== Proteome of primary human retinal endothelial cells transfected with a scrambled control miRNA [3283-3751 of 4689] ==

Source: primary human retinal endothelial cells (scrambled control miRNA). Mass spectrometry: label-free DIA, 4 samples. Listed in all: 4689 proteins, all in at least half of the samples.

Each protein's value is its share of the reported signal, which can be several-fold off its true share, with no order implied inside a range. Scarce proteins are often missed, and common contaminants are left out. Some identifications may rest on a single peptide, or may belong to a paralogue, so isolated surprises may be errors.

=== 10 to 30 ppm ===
gene_name,name
AAR2,Protein AAR2 homolog
AASS,"Alpha-aminoadipic semialdehyde synthase, mitochondrial"
ABCB10,"ATP-binding cassette sub-family B member 10, mitochondrial"
ABCB8,Mitochondrial potassium channel ATP-binding subunit
ABHD12,Lysophosphatidylserine lipase ABHD12
ABLIM3,Actin-binding LIM protein 3
ACAP2,"Arf-GAP with coiled-coil, ANK repeat and PH domain-containing protein 2"
ACBD5,Acyl-CoA-binding domain-containing protein 5
ACE,Angiotensin-converting enzyme
ACOT8,Acyl-coenzyme A thioesterase 8
ADGRL4,Adhesion G protein-coupled receptor L4
ADPRS,ADP-ribosylhydrolase ARH3
AFF4,AF4/FMR2 family member 4
AGFG2,Arf-GAP domain and FG repeat-containing protein 2
AK5,Adenylate kinase isoenzyme 5
AKAP11,A-kinase anchor protein 11
AKAP8,A-kinase anchor protein 8
ALG1,Chitobiosyldiphosphodolichol beta-mannosyltransferase
ALG11,"GDP-Man:Man(3)GlcNAc(2)-PP-Dol alpha-1,2-mannosyltransferase"
AMDHD2,N-acetylglucosamine-6-phosphate deacetylase
AMFR,E3 ubiquitin-protein ligase AMFR
ANKLE2,Ankyrin repeat and LEM domain-containing protein 2
ANKRD17,Ankyrin repeat domain-containing protein 17
ANKRD52,Serine/threonine-protein phosphatase 6 regulatory ankyrin repeat subunit C
ANO6,Anoctamin-6
ARAF,Serine/threonine-protein kinase A-Raf
ARHGAP10,Rho GTPase-activating protein 10
ARHGAP5,Rho GTPase-activating protein 5
ARHGEF17,Rho guanine nucleotide exchange factor 17
ARHGEF28,Rho guanine nucleotide exchange factor 28
ARID2,AT-rich interactive domain-containing protein 2
ARMC9,LisH domain-containing protein ARMC9
ARMCX2,Armadillo repeat-containing X-linked protein 2
ARPIN,Arpin
ARSB,Arylsulfatase B
ASCC1,Activating signal cointegrator 1 complex subunit 1
ATG4A,Cysteine protease ATG4A
ATL2,Atlastin-2
ATP6V0A1,V-type proton ATPase 116 kDa subunit a 1
ATP6V0A2,V-type proton ATPase 116 kDa subunit a 2
ATRX,Transcriptional regulator ATRX
B3GLCT,"Beta-1,3-glucosyltransferase"
BAG3,BAG family molecular chaperone regulator 3
BCKDHB,"2-oxoisovalerate dehydrogenase subunit beta, mitochondrial"
BCS1L,Mitochondrial chaperone BCS1
BMP2K,BMP-2-inducible protein kinase
BMPR2,Bone morphogenetic protein receptor type-2
BRCC3,Lys-63-specific deubiquitinase BRCC36
BRD2,Bromodomain-containing protein 2
BRD3,Bromodomain-containing protein 3
BST1,ADP-ribosyl cyclase/cyclic ADP-ribose hydrolase 2
C1QTNF5,Complement C1q tumor necrosis factor-related protein 5
CALHM5,Calcium homeostasis modulator protein 5
CAP2,Adenylyl cyclase-associated protein 2
CARD6,Caspase recruitment domain-containing protein 6
CASP10,Caspase-10
CCDC86,Coiled-coil domain-containing protein 86
CCDC93,Coiled-coil domain-containing protein 93
CCM2L,Cerebral cavernous malformations 2 protein-like
CCNY,Cyclin-Y
CDC16,Cell division cycle protein 16 homolog
CDC40,Pre-mRNA-processing factor 17
CDKAL1,Threonylcarbamoyladenosine tRNA methylthiotransferase
CDKN1A,Cyclin-dependent kinase inhibitor 1
CDKN2AIP,CDKN2A-interacting protein
CDR2L,Cerebellar degeneration-related protein 2-like
CENPB,Major centromere autoantigen B
CENPV,Centromere protein V
CHCHD3,MICOS complex subunit MIC19
CISD1,CDGSH iron-sulfur domain-containing protein 1
CNOT10,CCR4-NOT transcription complex subunit 10
CNOT3,CCR4-NOT transcription complex subunit 3
CNOT6L,CCR4-NOT transcription complex subunit 6-like
CNOT7,CCR4-NOT transcription complex subunit 7
COG1,Conserved oligomeric Golgi complex subunit 1
COG2,Conserved oligomeric Golgi complex subunit 2
COL5A2,Collagen alpha-2(V) chain
COPE,Coatomer subunit epsilon
COPG2,Coatomer subunit gamma-2
COX5A,"Cytochrome c oxidase subunit 5A, mitochondrial"
COX6B1,Cytochrome c oxidase subunit 6B1
CPSF2,Cleavage and polyadenylation specificity factor subunit 2
CRIPT,Cysteine-rich PDZ-binding protein
CRLF3,Cytokine receptor-like factor 3
CSNK1D,Casein kinase I isoform delta
CSNK1G2,Casein kinase I isoform gamma-2
CTCF,Transcriptional repressor CTCF
CTIF,CBP80/20-dependent translation initiation factor
CUL4A,Cullin-4A
DAPK1,Death-associated protein kinase 1
DCAF13,DDB1- and CUL4-associated factor 13
DCBLD1,"Discoidin, CUB and LCCL domain-containing protein 1"
DCTD,Deoxycytidylate deaminase
DDI2,Protein DDI1 homolog 2
DENND4C,DENN domain-containing protein 4C
DHODH,"Dihydroorotate dehydrogenase (quinone), mitochondrial"
DHX57,Putative ATP-dependent RNA helicase DHX57
DICER1,Endoribonuclease Dicer
DIMT1,Dimethyladenosine transferase
DLGAP4,Disks large-associated protein 4
DLGAP5,Disks large-associated protein 5
DNAJB12,DnaJ homolog subfamily B member 12
DNASE2,Deoxyribonuclease-2-alpha
DPYSL4,Dihydropyrimidinase-related protein 4
DYNLT3,Dynein light chain Tctex-type 3
EEF2K,Eukaryotic elongation factor 2 kinase
EFNB1,Ephrin-B1
EIF2AK4,eIF-2-alpha kinase GCN2
ELAPOR2,Endosome/lysosome-associated apoptosis and autophagy regulator family member 2
ELOA,Elongin-A
ENO2,Gamma-enolase
EPM2AIP1,EPM2A-interacting protein 1
EPN1,Epsin-1
ERCC3,General transcription and DNA repair factor IIH helicase/translocase subunit XPB
ERCC6,DNA excision repair protein ERCC-6
ERGIC3,Endoplasmic reticulum-Golgi intermediate compartment protein 3
ETV6,Transcription factor ETV6
EXOC6,Exocyst complex component 6
F2R,Proteinase-activated receptor 1
FAM114A2,Protein FAM114A2
FAM118B,Protein FAM118B
FARS2,"Phenylalanine--tRNA ligase, mitochondrial"
FBN2,Fibrillin-2
FBXL18,F-box/LRR-repeat protein 18
FDFT1,Squalene synthase
FIS1,Mitochondrial fission 1 protein
FLAD1,FAD synthase
FLRT2,Leucine-rich repeat transmembrane protein FLRT2
FLT4,Vascular endothelial growth factor receptor 3
FN3KRP,Ketosamine-3-kinase
FNBP1,Formin-binding protein 1
FNTA,Protein farnesyltransferase/geranylgeranyltransferase type-1 subunit alpha
FOXO1,Forkhead box protein O1
FRMD4A,FERM domain-containing protein 4A
FZD6,Frizzled-6
GABARAP,Gamma-aminobutyric acid receptor-associated protein
GALNT6,Polypeptide N-acetylgalactosaminyltransferase 6
GBP1,Guanylate-binding protein 1
GCFC2,Intron Large complex component GCFC2
GDE1,Glycerophosphodiester phosphodiesterase 1
GGT5,Glutathione hydrolase 5 proenzyme
GLE1,mRNA export factor GLE1
GOLGA4,Golgin subfamily A member 4
GOLGB1,Golgin subfamily B member 1
GPD1L,Glycerol-3-phosphate dehydrogenase 1-like protein
GPHN,Gephyrin
GRSF1,G-rich sequence factor 1
GSK3B,Glycogen synthase kinase-3 beta
GTF2E1,General transcription factor IIE subunit 1
GTF3C2,General transcription factor 3C polypeptide 2
GTF3C5,General transcription factor 3C polypeptide 5
GXYLT1,Glucoside xylosyltransferase 1
HDAC6,Protein deacetylase HDAC6
HEBP1,Heme-binding protein 1
HECW2,E3 ubiquitin-protein ligase HECW2
HIP1,Huntingtin-interacting protein 1
HLA-E,"HLA class I histocompatibility antigen, alpha chain E"
HOMER3,Homer protein homolog 3
HSD17B11,Estradiol 17-beta-dehydrogenase 11
HSPBP1,Hsp70-binding protein 1
HTRA3,Serine protease HTRA3
IBA57,"Iron-sulfur cluster assembly factor IBA57, mitochondrial"
IFT27,Intraflagellar transport protein 27 homolog
IMP4,U3 small nucleolar ribonucleoprotein protein IMP4
INTS1,Integrator complex subunit 1
INTS14,Integrator complex subunit 14
INTS2,Integrator complex subunit 2
INTS5,Integrator complex subunit 5
INTS6,Integrator complex subunit 6
IPO8,Importin-8
IRF2BP1,Interferon regulatory factor 2-binding protein 1
IRF3,Interferon regulatory factor 3
ISCU,Iron-sulfur cluster assembly enzyme ISCU
ISOC2,Isochorismatase domain-containing protein 2
JCAD,Junctional cadherin 5-associated protein
KANK1,KN motif and ankyrin repeat domain-containing protein 1
KAT7,Histone acetyltransferase KAT7
KBTBD2,Kelch repeat and BTB domain-containing protein 2
KCTD21,BTB/POZ domain-containing protein KCTD21
KDELR3,ER lumen protein-retaining receptor 3
KDM3B,Lysine-specific demethylase 3B
KIAA2013,Uncharacterized protein KIAA2013
KIF13A,Kinesin-like protein KIF13A
KIF1C,Kinesin-like protein KIF1C
KRI1,Protein KRI1 homolog
KSR1,Kinase suppressor of Ras 1
LAMTOR2,Ragulator complex protein LAMTOR2
LANCL2,LanC-like protein 2
LARS2,"Leucine--tRNA ligase, mitochondrial"
LCMT1,Leucine carboxyl methyltransferase 1
LDB2,LIM domain-binding protein 2
LEMD3,Inner nuclear membrane protein Man1
LGMN,Legumain
LIG4,DNA ligase 4
LLPH,Protein LLP homolog
LONP2,"Lon protease homolog 2, peroxisomal"
LPGAT1,Acyl-CoA:lysophosphatidylglycerol acyltransferase 1
LRBA,Lipopolysaccharide-responsive and beige-like anchor protein
LRCH1,Leucine-rich repeat and calponin homology domain-containing protein 1
LRCH3,DISP complex protein LRCH3
LRRC32,Transforming growth factor beta activator LRRC32
LRWD1,Leucine-rich repeat and WD repeat-containing protein 1
LTBP2,Latent-transforming growth factor beta-binding protein 2
LYPLAL1,Lysophospholipase-like protein 1
MAN1A2,"Mannosyl-oligosaccharide 1,2-alpha-mannosidase IB"
MAP2,Microtubule-associated protein 2
MAP2K3,Dual specificity mitogen-activated protein kinase kinase 3
MAP2K4,Dual specificity mitogen-activated protein kinase kinase 4
MARK3,MAP/microtubule affinity-regulating kinase 3
MCMBP,Mini-chromosome maintenance complex-binding protein
MCU,"Calcium uniporter protein, mitochondrial"
MED1,Mediator of RNA polymerase II transcription subunit 1
METTL16,RNA N(6)-adenosine-methyltransferase METTL16
MICALL1,MICAL-like protein 1
MICOS13,MICOS complex subunit MIC13
MIPEP,Mitochondrial intermediate peptidase
MMGT1,ER membrane protein complex subunit 5
MORF4L1,Mortality factor 4-like protein 1
MPC2,Mitochondrial pyruvate carrier 2
MRI1,Methylthioribose-1-phosphate isomerase
MRM3,"rRNA methyltransferase 3, mitochondrial"
MRPL10,Large ribosomal subunit protein uL10m
MRPL14,Large ribosomal subunit protein uL14m
MRPL32,Large ribosomal subunit protein bL32m
MRPL53,Large ribosomal subunit protein mL53
MRPS18A,Large ribosomal subunit protein mL66
MRPS31,Small ribosomal subunit protein mS31
MSI2,RNA-binding protein Musashi homolog 2
MT-CO1,Cytochrome c oxidase subunit 1
MTMR12,Myotubularin-related protein 12
MYCT1,Myc target protein 1
NAA30,N-alpha-acetyltransferase 30
NACC1,Nucleus accumbens-associated protein 1
NAGLU,Alpha-N-acetylglucosaminidase
NASP,Nuclear autoantigenic sperm protein
NBAS,NBAS subunit of NRZ tethering complex
NCAPD2,Condensin complex subunit 1
NCK2,Cytoplasmic protein NCK2
NDUFAF7,"Protein arginine methyltransferase NDUFAF7, mitochondrial"
NDUFB6,NADH dehydrogenase [ubiquinone] 1 beta subcomplex subunit 6
NDUFS6,"NADH dehydrogenase [ubiquinone] iron-sulfur protein 6, mitochondrial"
NF1,Neurofibromin
NFIC,Nuclear factor 1 C-type
NFS1,Cysteine desulfurase
NHSL1,NHS-like protein 1
NIPBL,Nipped-B-like protein
NOA1,Nitric oxide-associated protein 1
NOC3L,Nucleolar complex protein 3 homolog
NOP14,Nucleolar protein 14
NPEPL1,Probable aminopeptidase NPEPL1
NRCAM,Neuronal cell adhesion molecule
NT5DC1,5'-nucleotidase domain-containing protein 1
NTAN1,Protein N-terminal asparagine amidohydrolase
NTHL1,Endonuclease III-like protein 1
NUDT10/NUDT11,Diphosphoinositol polyphosphate phosphohydrolase 3-alpha
NUDT16,U8 snoRNA-decapping enzyme
NUTF2,Nuclear transport factor 2
NVL,Nuclear valosin-containing protein-like
OGA,Protein O-GlcNAcase
OGT,UDP-N-acetylglucosamine--peptide N-acetylglucosaminyltransferase 110 kDa subunit
OTUD4,OTU domain-containing protein 4
PCID2,PCI domain-containing protein 2
PEX11B,Peroxisomal membrane protein 11B
PGLS,6-phosphogluconolactonase
PHACTR2,Phosphatase and actin regulator 2
PHAX,Phosphorylated adapter RNA export protein
PHIP,PH-interacting protein
PHKB,Phosphorylase b kinase regulatory subunit beta
PI4KB,Phosphatidylinositol 4-kinase beta
PIK3R4,Phosphoinositide 3-kinase regulatory subunit 4
PIP4P1,"Type 1 phosphatidylinositol 4,5-bisphosphate 4-phosphatase"
PLA2G15,Lysosomal phospholipase A and acyltransferase
PLAUR,Urokinase plasminogen activator surface receptor
PLD1,Phospholipase D1
PNPLA8,Calcium-independent phospholipase A2-gamma
POGLUT1,Protein O-glucosyltransferase 1
POLB,DNA polymerase beta
POLD3,DNA polymerase delta subunit 3
POLE3,DNA polymerase epsilon subunit 3
POLR2G,DNA-directed RNA polymerase II subunit RPB7
POLR2H,"DNA-directed RNA polymerases I, II, and III subunit RPABC3"
POLR3F,DNA-directed RNA polymerase III subunit RPC6
PPAN,Suppressor of SWI4 1 homolog
PPIH,Peptidyl-prolyl cis-trans isomerase H
PPIP5K2,Inositol hexakisphosphate and diphosphoinositol-pentakisphosphate kinase 2
PPM1A,Protein phosphatase 1A
PPP1R13B,Apoptosis-stimulating of p53 protein 1
PPP1R14B,Protein phosphatase 1 regulatory subunit 14B
PPP1R9B,Neurabin-2
PPP2R5A,Serine/threonine-protein phosphatase 2A 56 kDa regulatory subunit alpha isoform
PRKCI,Protein kinase C iota type
PRNP,Major prion protein
PRPF38B,Pre-mRNA-splicing factor 38B
PTGR3,Prostaglandin reductase 3
PTP4A2,Protein tyrosine phosphatase type IVA 2
PTPN9,Tyrosine-protein phosphatase non-receptor type 9
PUM2,Pumilio homolog 2
PXK,PX domain-containing protein kinase-like protein
QRICH1,Transcriptional regulator QRICH1
QSOX2,Sulfhydryl oxidase 2
RAB23,Ras-related protein Rab-23
RAB34,Ras-related protein Rab-34
RAB3B,Ras-related protein Rab-3B
RAP2C,Ras-related protein Rap-2c
RBBP6,E3 ubiquitin-protein ligase RBBP6
RBM27,RNA-binding protein 27
RBM33,RNA-binding protein 33
RBM34,RNA-binding protein 34
RBM5,RNA-binding protein 5
RBX1,E3 ubiquitin-protein ligase RBX1
RCOR1,REST corepressor 1
REPS1,RalBP1-associated Eps domain-containing protein 1
RFC1,Replication factor C subunit 1
RFT1,Man(5)GlcNAc(2)-PP-dolichol translocation protein RFT1
RIF1,Telomere-associated protein RIF1
RIOK2,Serine/threonine-protein kinase RIO2
RMC1,Regulator of MON1-CCZ1 complex
RMDN1,Regulator of microtubule dynamics protein 1
RNF114,E3 ubiquitin-protein ligase RNF114
RNF2,E3 ubiquitin-protein ligase RING2
RNF214,RING finger protein 214
RPP25,Ribonuclease P protein subunit p25
RPP40,Ribonuclease P protein subunit p40
RPRD2,Regulation of nuclear pre-mRNA domain-containing protein 2
RPS6KB1,Ribosomal protein S6 kinase beta-1
RSF1,Remodeling and spacing factor 1
RSL24D1,Probable ribosome biogenesis protein RLP24
RSRC2,Arginine/serine-rich coiled-coil protein 2
RUFY2,RUN and FYVE domain-containing protein 2
SBF1,Myotubularin-related protein 5
SBF2,Myotubularin-related protein 13
SBNO1,Protein strawberry notch homolog 1
SCAF1,"Splicing factor, arginine/serine-rich 19"
SCAF8,SR-related and CTD-associated factor 8
SCFD2,Sec1 family domain-containing protein 2
SCO1,"Protein SCO1 homolog, mitochondrial"
SCRIB,Protein scribble homolog
SCRN1,Secernin-1
SEC22A,Vesicle-trafficking protein SEC22a
SEPTIN6,Septin-6
SFSWAP,"Splicing factor, suppressor of white-apricot homolog"
SH3KBP1,SH3 domain-containing kinase-binding protein 1
SHMT1,"Serine hydroxymethyltransferase, cytosolic"
SIN3A,Paired amphipathic helix protein Sin3a
SLC12A9,Solute carrier family 12 member 9
SLC1A4,Neutral amino acid transporter A
SLC25A10,Mitochondrial dicarboxylate carrier
SLC30A1,Proton-coupled zinc antiporter SLC30A1
SLC7A6,Y+L amino acid transporter 2
SLC9A1,Sodium/hydrogen exchanger 1
SLITRK4,SLIT and NTRK-like protein 4
SMARCAD1,SWI/SNF-related matrix-associated actin-dependent regulator of chromatin subfamily A containing DEAD/H box 1
SMARCE1,SWI/SNF-related matrix-associated actin-dependent regulator of chromatin subfamily E member 1
SMC5,Structural maintenance of chromosomes protein 5
SNAP29,Synaptosomal-associated protein 29
SNRNP27,U4/U6.U5 small nuclear ribonucleoprotein 27 kDa protein
SNX8,Sorting nexin-8
SOD2,"Superoxide dismutase [Mn], mitochondrial"
SPAST,Spastin
SPATS2L,SPATS2-like protein
SPIN1,Spindlin-1
SPIRE1,Protein spire homolog 1
SPNS1,Protein spinster homolog 1
SPOUT1,28S rRNA (uridine-N(3))-methyltransferase
SQLE,Squalene monooxygenase
SRC,Proto-oncogene tyrosine-protein kinase Src
SRCAP,Helicase SRCAP
SRD5A3,Polyprenal reductase
SRI,Sorcin
STAG2,Cohesin subunit SA-2
STARD3NL,STARD3 N-terminal-like protein
STAU2,Double-stranded RNA-binding protein Staufen homolog 2
STK39,STE20/SPS1-related proline-alanine-rich protein kinase
STRIP1,Striatin-interacting protein 1
STX6,Syntaxin-6
SUGP1,SURP and G-patch domain-containing protein 1
SUGP2,SURP and G-patch domain-containing protein 2
SUMF1,Formylglycine-generating enzyme
SUOX,"Sulfite oxidase, mitochondrial"
SYTL4,Synaptotagmin-like protein 4
SZRD1,SUZ RNA-binding domain-containing
TACC2,Transforming acidic coiled-coil-containing protein 2
TAF9,Transcription initiation factor TFIID subunit 9
TAMM41,"Phosphatidate cytidylyltransferase, mitochondrial"
TAOK2,Serine/threonine-protein kinase TAO2
TAOK3,Serine/threonine-protein kinase TAO3
TAP1,Antigen peptide transporter 1
TARBP2,RISC-loading complex subunit TARBP2
TATDN1,Deoxyribonuclease TATDN1
TBC1D10B,TBC1 domain family member 10B
TBC1D22A,TBC1 domain family member 22A
TBC1D23,TBC1 domain family member 23
TBC1D2B,TBC1 domain family member 2B
TCF25,Ribosome quality control complex subunit TCF25
TCP11L1,T-complex protein 11-like protein 1
TDG,G/T mismatch-specific thymine DNA glycosylase
TDP1,Tyrosyl-DNA phosphodiesterase 1
TELO2,Telomere length regulation protein TEL2 homolog
TERF2,Telomeric repeat-binding factor 2
TFPI2,Tissue factor pathway inhibitor 2
TGFBRAP1,Transforming growth factor-beta receptor-associated protein 1
THAP11,THAP domain-containing protein 11
THEM6,Protein THEM6
THOC6,THO complex subunit 6
THSD4,Thrombospondin type-1 domain-containing protein 4
TIMMDC1,"Complex I assembly factor TIMMDC1, mitochondrial"
TMA7,Translation machinery-associated protein 7
TMED1,Transmembrane emp24 domain-containing protein 1
TMED8,Protein TMED8
TMEM160,Transmembrane protein 160
TMEM201,Transmembrane protein 201
TMSB4X,Thymosin beta-4
TMT1A,Thiol S-methyltransferase TMT1A
TPM1,Tropomyosin alpha-1 chain
TPST2,Protein-tyrosine sulfotransferase 2
TRAPPC1,Trafficking protein particle complex subunit 1
TRAPPC4,Trafficking protein particle complex subunit 4
TRIM5,Tripartite motif-containing protein 5
TRMT6,tRNA (adenine(58)-N(1))-methyltransferase non-catalytic subunit TRM6
TSPAN4,Tetraspanin-4
TSSC4,U5 small nuclear ribonucleoprotein TSSC4
TTC27,Tetratricopeptide repeat protein 27
TTC4,Tetratricopeptide repeat protein 4
TTL,Tubulin--tyrosine ligase
TXNDC15,Thioredoxin domain-containing protein 15
TXNIP,Thioredoxin-interacting protein
TXNL4A,Thioredoxin-like protein 4A
TXNRD2,"Thioredoxin reductase 2, mitochondrial"
UBA7,Ubiquitin-like modifier-activating enzyme 7
UBE2Q1,Ubiquitin-conjugating enzyme E2 Q1
UBE2R2,Ubiquitin-conjugating enzyme E2 R2
UBE4B,Ubiquitin conjugation factor E4 B
UBLCP1,Ubiquitin-like domain-containing CTD phosphatase 1
UBR1,E3 ubiquitin-protein ligase UBR1
UCHL1,Ubiquitin carboxyl-terminal hydrolase isozyme L1
UPF3B,Regulator of nonsense transcripts 3B
UQCRQ,Cytochrome b-c1 complex subunit 8
USP13,Ubiquitin carboxyl-terminal hydrolase 13
USP25,Ubiquitin carboxyl-terminal hydrolase 25
UTP25,U3 small nucleolar RNA-associated protein 25 homolog
UTP3,Something about silencing protein 10
UTP6,U3 small nucleolar RNA-associated protein 6 homolog
UVRAG,UV radiation resistance-associated gene protein
UXS1,UDP-glucuronic acid decarboxylase 1
VAMP7,Vesicle-associated membrane protein 7
VAV2,Guanine nucleotide exchange factor VAV2
VEPH1,Ventricular zone-expressed PH domain-containing protein homolog 1
VPS33B,Vacuolar protein sorting-associated protein 33B
VPS51,Vacuolar protein sorting-associated protein 51 homolog
VPS53,Vacuolar protein sorting-associated protein 53 homolog
VPS8,Vacuolar protein sorting-associated protein 8 homolog
VTI1B,Vesicle transport through interaction with t-SNAREs homolog 1B
WDR44,WD repeat-containing protein 44
WDR55,WD repeat-containing protein 55
WDR70,WD repeat-containing protein 70
XRCC4,DNA repair protein XRCC4
YIPF5,Protein YIPF5
YOD1,Ubiquitin thioesterase OTU1
YRDC,Threonylcarbamoyl-AMP synthase
YTHDC1,YTH domain-containing protein 1
YTHDF2,YTH domain-containing family protein 2
YY1,Transcriptional repressor protein YY1
ZC3H11A,Zinc finger CCCH domain-containing protein 11A
ZC3H13,Zinc finger CCCH domain-containing protein 13
ZDHHC5,Palmitoyltransferase ZDHHC5
ZFYVE26,Zinc finger FYVE domain-containing protein 26
ZNF326,DBIRD complex subunit ZNF326
ZNF622,Cytoplasmic 60S subunit biogenesis factor ZNF622
ZNF830,Zinc finger protein 830